# CUE domain-containing protein 5 (SPBC16E9.02c) in Schizosaccharomyces pombe

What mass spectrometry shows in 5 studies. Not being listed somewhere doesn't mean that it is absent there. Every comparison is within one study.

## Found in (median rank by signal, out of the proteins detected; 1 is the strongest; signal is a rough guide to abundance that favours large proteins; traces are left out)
cultured cells; no. 1100 of 2300 (3 studies, 420 to 1300)

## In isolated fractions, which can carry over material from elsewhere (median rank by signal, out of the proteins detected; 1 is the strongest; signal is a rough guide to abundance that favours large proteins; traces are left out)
cultured cells, culture medium; no. 750 of 2800 (1 study)

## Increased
Schizosaccharomyces pombe whole-cell lysates; phosphate-free medium for 12 h vs before starvation: 1.4x
Schizosaccharomyces pombe whole-cell lysates; phosphate-free medium for 24 h vs before starvation: 1.6x